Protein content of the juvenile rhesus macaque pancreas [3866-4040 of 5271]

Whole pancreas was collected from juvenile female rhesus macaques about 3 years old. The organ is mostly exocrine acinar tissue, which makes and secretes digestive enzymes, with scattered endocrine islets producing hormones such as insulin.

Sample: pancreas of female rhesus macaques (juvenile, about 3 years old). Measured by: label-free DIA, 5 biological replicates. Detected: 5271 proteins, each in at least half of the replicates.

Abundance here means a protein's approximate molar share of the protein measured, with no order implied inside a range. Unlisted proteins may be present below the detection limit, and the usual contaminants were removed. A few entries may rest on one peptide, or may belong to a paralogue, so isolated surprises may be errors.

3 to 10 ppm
{"id": "A0A1D5Q108", "accession": "A0A1D5Q108", "name": ""}
{"id": "A0A1D5Q197", "accession": "A0A1D5Q197", "name": ""}
{"id": "A0A1D5Q4X0", "accession": "A0A1D5Q4X0", "name": ""}
{"id": "A0A1D5Q6N4", "accession": "A0A1D5Q6N4", "name": ""}
{"id": "A0A1D5Q9Q0", "accession": "A0A1D5Q9Q0", "name": ""}
{"id": "A0A1D5QJJ6", "accession": "A0A1D5QJJ6", "name": ""}
{"id": "A0A1D5QN08", "accession": "A0A1D5QN08", "name": ""}
{"id": "A0A1D5QNH0", "accession": "A0A1D5QNH0", "name": ""}
{"id": "A0A1D5QXI6", "accession": "A0A1D5QXI6", "name": ""}
{"id": "A0A1D5R999", "accession": "A0A1D5R999", "name": ""}
{"id": "A0A1D5RC87", "accession": "A0A1D5RC87", "name": "TXLNGX"}
{"id": "A0A1D5RCY5", "accession": "A0A1D5RCY5", "name": ""}
{"id": "A0A1D5RL55", "accession": "A0A1D5RL55", "name": ""}
{"id": "AKAP1", "accession": "A0A1D5Q5M8", "name": "A-kinase anchor protein 1, mitochondrial"}
{"id": "ANO10", "accession": "A0A1D5QCW0", "name": "Anoctamin"}
{"id": "APBB3", "accession": "F7FZU7", "name": "Steroid receptor RNA activator 1"}
{"id": "APPL2", "accession": "H9EUV7", "name": "DCC-interacting protein 13-beta"}
{"id": "AS3MT", "accession": "A0A1D5R6R2", "name": "Arsenite methyltransferase"}
{"id": "ATL1", "accession": "F6X4P5", "name": "Atlastin-1"}
{"id": "ATP8B1", "accession": "F7FSN1", "name": "Phospholipid-transporting ATPase"}
{"id": "ATP9A", "accession": "H9F9T8", "name": "Phospholipid-transporting ATPase"}
{"id": "AVEN", "accession": "A0A1D5QCC2", "name": "Apoptosis and caspase activation inhibitor"}
{"id": "B3GNT2", "accession": "F7AT08", "name": "Hexosyltransferase"}
{"id": "BCCIP", "accession": "F6UR50", "name": "BRCA2 and CDKN1A interacting protein"}
{"id": "BRCC3", "accession": "A0A1D5QCP2", "name": "Lys-63-specific deubiquitinase"}
{"id": "C8H8orf33", "accession": "F7GN39", "name": "Chromosome 8 C8orf33 homolog"}
{"id": "CADPS2", "accession": "F7FAM5", "name": "Calcium dependent secretion activator 2"}
{"id": "CARMIL1", "accession": "F7HSJ9", "name": "Capping protein regulator and myosin 1 linker 1"}
{"id": "CBX5", "accession": "F7C841", "name": "Chromobox 5"}
{"id": "CCDC51", "accession": "G7MIQ4", "name": "Coiled-coil domain containing 51"}
{"id": "CDC73", "accession": "F7AJ74", "name": "Parafibromin"}
{"id": "CES1", "accession": "I2CTV6", "name": "Carboxylic ester hydrolase"}
{"id": "CHGA", "accession": "F6RAA1", "name": "Chromogranin-A"}
{"id": "CIB1", "accession": "G7MVY1", "name": "Calcium and integrin-binding protein 1"}
{"id": "CLEC16A", "accession": "A0A1D5RF57", "name": "C-type lectin domain containing 16A"}
{"id": "CNOT2", "accession": "A0A1D5Q7D4", "name": "CCR4-NOT transcription complex subunit 2"}
{"id": "COMMD7", "accession": "F7BFG0", "name": "COMM domain containing 7"}
{"id": "CPA3", "accession": "F7GFE7", "name": "Carboxypeptidase A3"}
{"id": "CPSF2", "accession": "F6YTM3", "name": "Cleavage and polyadenylation specificity factor subunit 2"}
{"id": "CSNK1D", "accession": "F6R620", "name": "non-specific serine/threonine protein kinase"}
{"id": "DCAF11", "accession": "F7FN14", "name": "DDB1- and CUL4-associated factor 11"}
{"id": "DES", "accession": "F7ERR2", "name": "Desmin"}
{"id": "DHX36", "accession": "F6U0V1", "name": "ATP-dependent DNA/RNA helicase DHX36"}
{"id": "DIO1", "accession": "F7CN43", "name": "Iodothyronine deiodinase"}
{"id": "DNAJB2", "accession": "F7H087", "name": "DnaJ heat shock protein family (Hsp40) member B2"}
{"id": "DOCK9", "accession": "A0A1D5QQQ3", "name": "Dedicator of cytokinesis 9"}
{"id": "DPP7", "accession": "F7GCQ1", "name": "Dipeptidyl peptidase 2"}
{"id": "DST", "accession": "F6RAQ1", "name": "Dystonin"}
{"id": "DTNBP1", "accession": "H9G0J9", "name": "Dysbindin isoform a"}
{"id": "DYNLT3", "accession": "F6X6W3", "name": "Dynein light chain Tctex-type 3"}
{"id": "EBNA1BP2", "accession": "F7H747", "name": "rRNA-processing protein EBP2"}
{"id": "ECM1", "accession": "F7H532", "name": "Extracellular matrix protein 1"}
{"id": "EGK_01228", "accession": "G7MDH6", "name": "Threonine--tRNA ligase, mitochondrial"}
{"id": "EGK_01337", "accession": "G7MDS3", "name": "Integrator complex subunit 3"}
{"id": "EGK_01890", "accession": "G7MF59", "name": "Sulfhydryl oxidase"}
{"id": "EGK_02851", "accession": "G7N3D7", "name": "Ig-like domain-containing protein"}
{"id": "EGK_02871", "accession": "G7N3F3", "name": "Small ribosomal subunit protein eS10"}
{"id": "EGK_03782", "accession": "G7N7A9", "name": "Sulfite oxidase, mitochondrial"}
{"id": "EGK_08216", "accession": "G7NIT7", "name": "Zinc phosphodiesterase ELAC protein 2"}
{"id": "EGK_09247", "accession": "G7NJY9", "name": "Exosome complex component RRP43"}
{"id": "EGK_10094", "accession": "G7NKZ8", "name": "Ferredoxin-2, mitochondrial"}
{"id": "EGK_10470", "accession": "G7NM44", "name": "Lipolysis-stimulated lipoprotein receptor"}
{"id": "EGK_10683", "accession": "G7NLL9", "name": "Hormone-sensitive lipase"}
{"id": "EGK_11415", "accession": "G7MKQ1", "name": "Phosphatidate cytidylyltransferase, mitochondrial"}
{"id": "EGK_11654", "accession": "G7MIP0", "name": "Transmembrane prolyl 4-hydroxylase"}
{"id": "EGK_12364", "accession": "G7NQU1", "name": "Transducin beta-like protein 3"}
{"id": "EGK_12750", "accession": "G7NP90", "name": "T-cell immunomodulatory protein"}
{"id": "EGK_13027", "accession": "G7NR42", "name": "Synaptic vesicle membrane protein VAT-1-like protein-like protein"}
{"id": "EGK_13950", "accession": "G7MLX1", "name": "ELK domain-containing protein"}
{"id": "EGK_15403", "accession": "G7MQM8", "name": "Golgi-associated PDZ and coiled-coil motif-containing protein"}
{"id": "EGK_16258", "accession": "G7MSC8", "name": "Aspartylglucosaminidase"}
{"id": "EGK_17576", "accession": "G7MXS8", "name": "Cytosolic iron-sulfur assembly component 2A"}
{"id": "EGK_19364", "accession": "G7N0B3", "name": "Block of proliferation 1 protein"}
{"id": "EPB41L3", "accession": "A0A1D5Q5C5", "name": "Erythrocyte membrane protein band 4.1 like 3"}
{"id": "ERAP2", "accession": "A0A1D5QYD9", "name": "Aminopeptidase"}
{"id": "EXOC6", "accession": "A0A1D5Q3C1", "name": "Exocyst complex component"}
{"id": "EXOSC10", "accession": "F6S2J3", "name": "Exosome complex component 10"}
{"id": "F6PP78", "accession": "F6PP78", "name": ""}
{"id": "F6RVB4", "accession": "F6RVB4", "name": ""}
{"id": "F6SC78", "accession": "F6SC78", "name": ""}
{"id": "F6SI61", "accession": "F6SI61", "name": ""}
{"id": "F6V3D8", "accession": "F6V3D8", "name": ""}
{"id": "F6WI08", "accession": "F6WI08", "name": ""}
{"id": "F6ZE75", "accession": "F6ZE75", "name": ""}
{"id": "F6ZV06", "accession": "F6ZV06", "name": ""}
{"id": "F7CRC2", "accession": "F7CRC2", "name": ""}
{"id": "F7HRG6", "accession": "F7HRG6", "name": ""}
{"id": "F7HT67", "accession": "F7HT67", "name": ""}
{"id": "FHL2", "accession": "F6U4Q6", "name": "Four and a half LIM domains 2"}
{"id": "FTO", "accession": "F7CWK4", "name": "Alpha-ketoglutarate-dependent dioxygenase FTO"}
{"id": "GAN", "accession": "F6V530", "name": "Gigaxonin"}
{"id": "GBA3", "accession": "F7GB62", "name": "Cytosolic beta-glucosidase"}
{"id": "GDAP2", "accession": "G7MG01", "name": "Ganglioside-induced differentiation-associated protein 2"}
{"id": "GUCY1B1", "accession": "F7G5W3", "name": "Guanylate cyclase soluble subunit beta-1"}
{"id": "H9H423", "accession": "H9H423", "name": ""}
{"id": "H9H4U1", "accession": "H9H4U1", "name": "Ig-like domain-containing protein"}
{"id": "HARS2", "accession": "A0A1D5R5C8", "name": "histidine--tRNA ligase"}
{"id": "IK", "accession": "H9EPN6", "name": "IK cytokine"}
{"id": "IMP4", "accession": "F6ZZ93", "name": "IMP U3 small nucleolar ribonucleoprotein 4"}
{"id": "IPO9", "accession": "F6TZU5", "name": "Importin 9"}
{"id": "ITGAE", "accession": "G7NHW2", "name": "Nuclear cap-binding protein subunit 3"}
{"id": "ITIH1", "accession": "A0A1D5Q6N1", "name": "Inter-alpha-trypsin inhibitor heavy chain H1"}
{"id": "IWS1", "accession": "A0A1D5QAM6", "name": "Protein IWS1 homolog"}
{"id": "KDM3B", "accession": "I0FSK5", "name": "Lysine-specific demethylase"}
{"id": "KIAA0513", "accession": "F7HN29", "name": "KIAA0513"}
{"id": "KIF2A", "accession": "F6X5C6", "name": "Kinesin-like protein"}
{"id": "LIPT2", "accession": "F6XJJ8", "name": "Octanoyl-[acyl-carrier-protein]:protein N-octanoyltransferase LIPT2, mitochondrial"}
{"id": "LPO", "accession": "F7BAC5", "name": "Lactoperoxidase"}
{"id": "MAN1B1", "accession": "F7GR74", "name": "alpha-1,2-Mannosidase"}
{"id": "MAP3K5", "accession": "F7G2W1", "name": "mitogen-activated protein kinase kinase kinase"}
{"id": "MAST3", "accession": "A0A1D5RII5", "name": "non-specific serine/threonine protein kinase"}
{"id": "MEMO1", "accession": "A0A1D5QEW5", "name": "Protein MEMO1"}
{"id": "METTL10", "accession": "H9EZ03", "name": "Methyltransferase-like protein 10"}
{"id": "MGAT5", "accession": "G7NB12", "name": "alpha-1,6-mannosyl-glycoprotein 6-beta-N-acetylglucosaminyltransferase"}
{"id": "MIOS", "accession": "A0A1D5QIT7", "name": "GATOR2 complex protein MIOS"}
{"id": "MMAA", "accession": "F7GUL5", "name": "Metabolism of cobalamin associated A"}
{"id": "MMP14", "accession": "F7GFT1", "name": "Matrix metalloproteinase-14"}
{"id": "MOSPD1", "accession": "F6TYI4", "name": "Motile sperm domain-containing protein 1"}
{"id": "MRPL1", "accession": "F6UB30", "name": "Large ribosomal subunit protein uL1m"}
{"id": "MSH2", "accession": "F6SXQ1", "name": "DNA mismatch repair protein"}
{"id": "MSI2", "accession": "F6WWK2", "name": "Musashi RNA binding protein 2"}
{"id": "MYO5A", "accession": "A0A1D5Q1J3", "name": "Unconventional myosin-Va"}
{"id": "NBN", "accession": "F7GAU2", "name": "Nibrin"}
{"id": "NFKB1", "accession": "F6S0D1", "name": "Nuclear factor NF-kappa-B p105 subunit"}
{"id": "NR2F6", "accession": "F6Z4E7", "name": "Nuclear receptor subfamily 2 group F member 6"}
{"id": "PAK4", "accession": "A0A1D5QPF3", "name": "non-specific serine/threonine protein kinase"}
{"id": "PARS2", "accession": "F6YZE4", "name": "Probable proline--tRNA ligase, mitochondrial"}
{"id": "PDPR", "accession": "F6RY22", "name": "Pyruvate dehydrogenase phosphatase regulatory subunit, mitochondrial"}
{"id": "PLOD3", "accession": "F7E119", "name": "procollagen-lysine 5-dioxygenase"}
{"id": "POLR2G", "accession": "A0A1D5R0T0", "name": "DNA-directed RNA polymerase subunit"}
{"id": "PPFIA1", "accession": "A0A1D5Q833", "name": "PTPRF interacting protein alpha 1"}
{"id": "PPL", "accession": "F6RZ23", "name": "Periplakin"}
{"id": "PPM1L", "accession": "F7EXU3", "name": "Protein phosphatase 1L"}
{"id": "PPP2R5E", "accession": "A0A1D5QA20", "name": "Serine/threonine-protein phosphatase 2A 56 kDa regulatory subunit"}
{"id": "PTK2", "accession": "A0A1D5Q106", "name": "Focal adhesion kinase 1"}
{"id": "PYGM", "accession": "F6Z728", "name": "Alpha-1,4 glucan phosphorylase"}
{"id": "RAB30", "accession": "F7CCY9", "name": "Ras-related protein Rab-30"}
{"id": "RB1", "accession": "F7AZM7", "name": "Retinoblastoma-associated protein"}
{"id": "RCOR1", "accession": "A0A1D5R618", "name": "REST corepressor 1"}
{"id": "RIOX2", "accession": "F7DPH7", "name": "Bifunctional lysine-specific demethylase and histidyl-hydroxylase"}
{"id": "RPA2", "accession": "F7EYD7", "name": "Replication protein A 32 kDa subunit"}
{"id": "RPP30", "accession": "F7H469", "name": "Ribonuclease P protein subunit p30"}
{"id": "RRP9", "accession": "F6PY48", "name": "U3 small nucleolar RNA-interacting protein 2"}
{"id": "SCAMP1", "accession": "F7G220", "name": "Secretory carrier-associated membrane protein"}
{"id": "SDC4", "accession": "F7FE95", "name": "Syndecan"}
{"id": "SF3B5", "accession": "F6X220", "name": "Splicing factor 3B subunit 5"}
{"id": "SGPP1", "accession": "F7HI51", "name": "Sphingosine-1-phosphate phosphatase 1"}
{"id": "SLC27A1", "accession": "G7NMS0", "name": "Arachidonate--CoA ligase"}
{"id": "SLC27A4", "accession": "G7NFS5", "name": "Arachidonate--CoA ligase"}
{"id": "SLC7A2", "accession": "F6XEW1", "name": "Cationic amino acid transporter 2"}
{"id": "SNX4", "accession": "F6TZZ6", "name": "Sorting nexin-4"}
{"id": "STAMBPL1", "accession": "F7EC45", "name": "AMSH-like protease"}
{"id": "STARD9", "accession": "F7HKX6", "name": "StAR-related lipid transfer protein 9"}
{"id": "SUN1", "accession": "F7HLL7", "name": "Sad1 and UNC84 domain containing 1"}
{"id": "SYMPK", "accession": "H9F0M1", "name": "Symplekin"}
{"id": "TECPR1", "accession": "A0A1D5QHS0", "name": "Tectonin beta-propeller repeat-containing protein 1"}
{"id": "TFB1M", "accession": "F6VAH2", "name": "rRNA adenine N(6)-methyltransferase"}
{"id": "THOC2", "accession": "A0A1D5RAR1", "name": "THO complex subunit 2"}
{"id": "TLE3", "accession": "A0A1D5Q5C6", "name": "TLE family member 3, transcriptional corepressor"}
{"id": "TMEM181", "accession": "F6QZU5", "name": "Transmembrane protein 181"}
{"id": "TNPO3", "accession": "A0A1D5Q969", "name": "Transportin-3"}
{"id": "TP73", "accession": "F7GVM5", "name": "Tumor protein p73"}
{"id": "TPM4", "accession": "A0A1D5QPF6", "name": "Tropomyosin 4"}
{"id": "TRIM47", "accession": "F7HF49", "name": "E3 ubiquitin-protein ligase TRIM47"}
{"id": "TXNDC9", "accession": "F6YEB0", "name": "Thioredoxin domain-containing protein 9"}
{"id": "USP19", "accession": "F7GZU8", "name": "Ubiquitin carboxyl-terminal hydrolase 19"}
{"id": "USP40", "accession": "F6VY50", "name": "Ubiquitin carboxyl-terminal hydrolase 40"}
{"id": "VCAN", "accession": "F7C5T5", "name": "Versican core protein"}
{"id": "VPS4A", "accession": "F6TV85", "name": "Beta-2-syntrophin"}
{"id": "WDR7", "accession": "G7NKR6", "name": "WD repeat-containing protein 7"}
{"id": "XRCC1", "accession": "A0A1D5R1H0", "name": "X-ray repair cross complementing 1"}
{"id": "YTHDF3", "accession": "A0A1D5RKK7", "name": "YTH domain-containing family protein"}
{"id": "ZMIZ1", "accession": "F7F603", "name": "Zinc finger MIZ-type containing 1"}
{"id": "ZNF428", "accession": "F6Q7R5", "name": "Zinc finger protein 428"}
{"id": "ZNF800", "accession": "F6PLU8", "name": "Zinc finger protein 800"}